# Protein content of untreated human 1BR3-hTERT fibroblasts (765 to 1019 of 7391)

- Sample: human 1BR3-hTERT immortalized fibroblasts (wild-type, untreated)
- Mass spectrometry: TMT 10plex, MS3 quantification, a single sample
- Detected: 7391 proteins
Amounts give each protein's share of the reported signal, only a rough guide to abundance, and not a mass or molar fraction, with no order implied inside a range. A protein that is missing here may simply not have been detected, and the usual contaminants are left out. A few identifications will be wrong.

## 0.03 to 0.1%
- ACO1 [P21399]
- ADH5 [P11766]
- ADSS2 [P30520]
- ALDH1L2 [Q3SY69]
- APEH [P13798]
- BZW1 [Q7L1Q6]
- C1QBP [Q07021]
- CLINT1 [Q14677]
- CPNE3 [O75131]
- DBN1 [Q16643]
- DCTN2 [Q13561]
- DHX36 [Q9H2U1]
- DLD [P09622]
- DNM2 [P50570]
- DPYSL2 [Q16555]
- EIF2S1 [P05198]
- ELAVL1 [Q15717]
- GCC2 [Q8IWJ2]
- GEMIN5 [Q8TEQ6]
- GFPT1 [Q06210]
- H1-3 [P16402]
- H2AZ2 [Q71UI9]
- HMGA1 [P17096]
- HSPA4L [O95757]
- IDH1 [O75874]
- KANK2 [Q63ZY3]
- LMAN1 [P49257]
- MAN2A1 [Q16706]
- MDN1 [Q9NU22]
- MRC2 [Q9UBG0]
- NAMPT [P43490]
- NEXN [Q0ZGT2]
- P3H1 [Q32P28]
- PAPSS2 [O95340]
- PDLIM4 [P50479]
- PML [P29590]
- PSMD6 [Q15008]
- PTGES3 [Q15185]
- RAB3GAP2 [Q9H2M9]
- RPL34 [P49207]
- RRS1 [Q15050]
- SAE1 [Q9UBE0]
- SLC3A2 [P08195]
- SNRPA1 [P09661]
- TGOLN2 [O43493]
- TMEM214 [Q6NUQ4]
- TMF1 [P82094]
- TNS1 [Q9HBL0]
- TPM1 [P09493]
- TPM2 [P07951]
- UAP1 [Q16222]
- UBA6 [A0AVT1]
- UFL1 [O94874]
- UGDH [O60701]
- USP24 [Q9UPU5]
- YWHAH [Q04917]
- ZC3H18 [Q86VM9]

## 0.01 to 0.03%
- ACOT9 [Q9Y305]
- ACSL3 [O95573]
- ACSL4 [O60488]
- ACTC1 [P68032]
- AGPS [O00116]
- AKAP13 [Q12802]
- ALDH7A1 [P49419]
- ALYREF [Q86V81]
- AMPD2 [Q01433]
- AP3D1 [O14617]
- ARHGAP29 [Q52LW3]
- ARHGEF2 [Q92974]
- ASNS [P08243]
- ATP6V1C1 [P21283]
- BIRC6 [Q9NR09]
- BZW2 [Q9Y6E2]
- C19orf53 [Q9UNZ5]
- CACYBP [Q9HB71]
- CAPN1 [P07384]
- CAPN2 [P17655]
- CAT [P04040]
- CBX5 [P45973]
- CCAR1 [Q8IX12]
- CDC73 [Q6P1J9]
- CHCHD3 [Q9NX63]
- CLUH [O75153]
- CNBP [P62633]
- CNDP2 [Q96KP4]
- CNP [P09543]
- COL5A1 [P20908]
- COLGALT1 [Q8NBJ5]
- COPS3 [Q9UNS2]
- COPS4 [Q9BT78]
- CSRP1 [P21291]
- CSRP2 [Q16527]
- CTCF [P49711]
- CTPS1 [P17812]
- CUL3 [Q13618]
- DAP3 [P51398]
- DDOST [P39656]
- DDX39A [O00148]
- DDX39B [Q13838]
- DDX47 [Q9H0S4]
- DHX16 [O60231]
- DIS3 [Q9Y2L1]
- DNAJB11 [Q9UBS4]
- DNAJC9 [Q8WXX5]
- DSTN [P60981]
- DYNC1LI1 [Q9Y6G9]
- EIF2B1 [Q14232]
- EIF3E [P60228]
- EIF4G3 [O43432]
- EIF4H [Q15056]
- EIF5A [P63241]
- ERAP1 [Q9NZ08]
- ERH [P84090]
- ERP29 [P30040]
- ETFA [P13804]
- ETFB [P38117]
- FBN1 [P35555]
- FHOD1 [Q9Y613]
- FKBP15 [Q5T1M5]
- FRYL [O94915]
- FUBP3 [Q96I24]
- FXR1 [P51114]
- GAPVD1 [Q14C86]
- GFM1 [Q96RP9]
- GLOD4 [Q9HC38]
- GLRX3 [O76003]
- GLUD1 [P00367]
- GNL3 [Q9BVP2]
- GPD2 [P43304]
- HGS [O14964]
- HM13 [Q8TCT9]
- HMGN2 [P05204]
- HSD17B10 [Q99714]
- HTATSF1 [O43719]
- IK [Q13123]
- ILK [Q13418]
- IPO9 [Q96P70]
- ITGA2 [P17301]
- KHDRBS1 [Q07666]
- KIF20A [O95235]
- KLC1 [Q07866]
- KPNA2 [P52292]
- LBR [Q14739]
- LIG1 [P18858]
- LTA4H [P09960]
- LUC7L3 [O95232]
- MAD1L1 [Q9Y6D9]
- MDC1 [Q14676]
- MDH1 [P40925]
- METAP2 [P50579]
- MME [P08473]
- MOGS [Q13724]
- MRPL12 [P52815]
- MYO5A [Q9Y4I1]
- NAE1 [Q13564]
- NBAS [A2RRP1]
- NCOR2 [Q9Y618]
- NDUFS1 [P28331]
- NPLOC4 [Q8TAT6]
- NUCB2 [P80303]
- NUDT21 [O43809]
- NUFIP2 [Q7Z417]
- NUP50 [Q9UKX7]
- NUP54 [Q7Z3B4]
- NUP88 [Q99567]
- OGT [O15294]
- PACSIN2 [Q9UNF0]
- PAFAH1B1 [P43034]
- PALM2AKAP2 [Q9Y2D5]
- PAPSS1 [O43252]
- PCBP1 [Q15365]
- PCM1 [Q15154]
- PCOLCE [Q15113]
- PDE1C [Q14123]
- PDXDC1 [Q6P996]
- PES1 [O00541]
- PHF3 [Q92576]
- PLAA [Q9Y263]
- PMPCA [Q10713]
- POLD1 [P28340]
- POLDIP3 [Q9BY77]
- POR [P16435]
- PPA1 [Q15181]
- PPA2 [Q9H2U2]
- PPP1R18 [Q6NYC8]
- PPP6R3 [Q5H9R7]
- PRDX2 [P32119]
- PRPF4 [O43172]
- PSMD14 [O00487]
- PSMD4 [P55036]
- PSMD5 [Q16401]
- PSME4 [Q14997]
- RAB3GAP1 [Q15042]
- RABEP1 [Q15276]
- RALY [Q9UKM9]
- RBM39 [Q14498]
- RPL11 [P62913]
- RPL15 [P61313]
- RPL18 [Q07020]
- RPL28 [P46779]
- RPL29 [P47914]
- RPL30 [P62888]
- RPL35A [P18077]
- RPL38 [P63173]
- RPS20 [P60866]
- RPS24 [P62847]
- RSU1 [Q15404]
- S100A6 [P06703]
- SACS [Q9NZJ4]
- SCAF8 [Q9UPN6]
- SCFD1 [Q8WVM8]
- SCP2 [P22307]
- SDHA [P31040]
- SEC23A [Q15436]
- SEC24C [P53992]
- SEPTIN2 [Q15019]
- SET [Q01105]
- SF1 [Q15637]
- SFXN1 [Q9H9B4]
- SH3KBP1 [Q96B97]
- SKIC3 [Q6PGP7]
- SLTM [Q9NWH9]
- SNRPD2 [P62316]
- SNW1 [Q13573]
- SPAG9 [O60271]
- SPARC [P09486]
- SPART [Q8N0X7]
- SRP9 [P49458]
- STOML2 [Q9UJZ1]
- SUCLG2 [Q96I99]
- SUGT1 [Q9Y2Z0]
- SYMPK [Q92797]
- TERT [O14746]
- TIMM44 [O43615]
- TLN2 [Q9Y4G6]
- TMPO [P42166]
- TMX3 [Q96JJ7]
- TNPO3 [Q9Y5L0]
- TPD52L2 [O43399]
- TUBA4A [P68366]
- U2SURP [O15042]
- UBE2N [P61088]
- UBE2O [Q9C0C9]
- UBE4B [O95155]
- USO1 [O60763]
- VAPA [Q9P0L0]
- VAT1L [Q9HCJ6]
- VPS13C [Q709C8]
- XPO5 [Q9HAV4]
- XPOT [O43592]
- YWHAB [P31946]
- ZC3H14 [Q6PJT7]
- ZC3H15 [Q8WU90]
- ZC3H4 [Q9UPT8]
- ZC3HAV1 [Q7Z2W4]